# Arabidopsis thaliana SYD (Chromatin structure-remodeling complex protein SYD)

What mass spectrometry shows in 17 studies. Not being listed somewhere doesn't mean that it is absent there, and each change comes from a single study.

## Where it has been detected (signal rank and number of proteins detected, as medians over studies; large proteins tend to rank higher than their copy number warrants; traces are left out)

• seedling — #2400 of 5400 (4 studies, 240 to 3800)
• cell suspension culture — #2400 of 4800 (1 study)
• seed — #3100 of 7800 (1 study)
• whole plant — #4600 of 10000 (1 study)

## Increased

• leaves of 5-week-old Arabidopsis thaliana Col-0 plants | 8 h high light vs normal light, in deg1 mutant | 2.8-fold (n=4)
• Arabidopsis thaliana Col-0 plants | carbon starvation vs control with carbon | 2.2-fold (n=4)
• Arabidopsis thaliana Col-0 plants | nitrogen starvation vs control with nitrogen | 3.4-fold (n=4)
• Arabidopsis thaliana plants | nitrogen starvation vs control with nitrogen, in atg5 knockout | 2.3-fold (n=4)

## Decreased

• seeds of Arabidopsis thaliana accession Cvi-0 vs seeds of Arabidopsis thaliana accession Col-0 | Cvi-0 vs Col-0, imbibed seeds, monosomal fraction | 2.5-fold (n=3)
• shoots of 14-day-old Arabidopsis thaliana seedlings grown on MS Gelzan plates | proUBQ10::sfGFP-MfnG (OMY-producing) vs wild type | 2.2-fold (n=3)
• Arabidopsis thaliana cell suspension cultures | light-grown vs dark-grown | 2-fold (n=4)
• Arabidopsis thaliana plants | carbon starvation vs control with carbon, in atg5 knockout | 7.1-fold (n=4)

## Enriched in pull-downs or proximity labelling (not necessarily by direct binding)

• streptavidin pull-downs from 5-day-old Arabidopsis thaliana seedlings | nuclear TurboID-YFP-NLS vs wild type, both with 50 µM biotin for 3 h | 13-fold (n=3)
• anti-GFP pull-downs from three-week-old Arabidopsis thaliana plants | SWP73B-YFP pull-down vs YFP-only control | 380-fold (n=6)
• anti-GFP pull-downs from three-week-old Arabidopsis thaliana plants | SWI3D-YFP pull-down vs YFP-only control | 1900-fold (n=3)
• streptavidin pull-downs from 10-day-old Arabidopsis thaliana seedlings | ACINUSΔRSB-TurboID vs TurboID-YFP control | 2.9-fold (n=3)
• streptavidin pull-downs from Arabidopsis thaliana seedlings expressing RGA-TurboID vs streptavidin pull-downs from Arabidopsis thaliana seedlings expressing GFP-TurboID | RGA-TurboID pull-down vs GFP-TurboID control | 2.2-fold (n=3)
• biotin-labelled streptavidin pull-downs from transgenic Arabidopsis thaliana seedlings expressing nuclear TurboID-YFP | histone H2B-TurboID pull-down vs nuclear TurboID-YFP control | 2.9-fold (n=3)
• GFP-trap pull-downs from nuclei of Arabidopsis thaliana shoot tissue | AP1 pull-down vs YFP alone | 4.9-fold (n=3)
• GFP-trap pull-downs from nuclei of Arabidopsis thaliana shoot tissue | CHR4 pull-down vs YFP alone | 8.6-fold (n=3)